**Chaetomium thermophilum GYF domain-containing protein (CTHT_0064880)**

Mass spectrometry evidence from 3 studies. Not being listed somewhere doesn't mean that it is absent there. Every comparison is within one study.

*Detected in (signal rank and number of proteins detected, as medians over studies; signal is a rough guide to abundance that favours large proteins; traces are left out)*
* mycelium: #470 of 3700 (1 study)
* cultured cells: #1500 of 5000 (1 study)

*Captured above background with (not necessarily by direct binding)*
* IgG-Sepharose TAP pull-outs from mycelium of Chaetomium thermophilum | Naa15 pull-down vs untagged wild-type control | 2.2x (n=3)